Urine metabolites in lung cancer patients in the final week of life versus more than 12 weeks before death

Patients with incurable lung cancer in hospitals and hospices gave random spot urine samples, and each sample was later assigned to the number of weeks remaining before the patient died. Only each patient's sample closest to death was analysed, so the groups are different people rather than the same people followed over time. Diet was not controlled, and the medicines each patient received were recorded.

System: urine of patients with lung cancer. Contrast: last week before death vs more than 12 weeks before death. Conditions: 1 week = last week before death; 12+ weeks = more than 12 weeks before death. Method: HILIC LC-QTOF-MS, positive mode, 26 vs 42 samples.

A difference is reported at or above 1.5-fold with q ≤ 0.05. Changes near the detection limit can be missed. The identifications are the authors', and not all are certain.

Of 140 compounds tested, 8 were higher and 13 lower in “1 week” than in “12+ weeks”.

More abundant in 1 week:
- Creatine | 5.3x, 23/26 agree
- Sarcosine | 4.8x, 21/26 agree
- Epinephrine | 2.9x, 20/26 agree
- Guanosine | 1.9x, 20/26 agree
- CAR 12:0 | 1.9x, 20/25 agree
- NAD+ | 1.8x, 24/26 agree
- Hypoxanthine | 1.7x, 19/26 agree
- 2',3'-Cyclic CMP | 1.6x, 22/26 agree

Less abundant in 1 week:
- Paraxanthine | 6.9x, 22/26 agree
- Tryptamine | 5x, 23/26 agree
- PE 16:0_16:0 | 2.8x, 17/24 agree
- 2-Aminophenol | 2.7x, 22/26 agree
- MG 18:1 | 2.7x, 23/26 agree
- Biotin | 2.4x, 20/26 agree
- Caffeine | 2.4x, 21/25 agree
- Xanthurenic acid | 2.3x, 19/26 agree
- Tyramine | 2.3x, 19/26 agree
- Serotonin | 2.3x, 21/26 agree
- Pantothenic acid | 1.9x, 22/26 agree
- Quinoline | 1.9x, 22/26 agree
- Carnosine | 1.7x, 22/26 agree

Creatine and sarcosine are higher in the final week, in line with muscle breakdown near the end of life, and epinephrine, a stress hormone, is also raised. Caffeine and its main metabolite paraxanthine are lower, as expected when people eat and drink less. These are spot urines rather than 24-hour collections, so urine concentration varies between samples, and the medicines given near death also differ from those given earlier.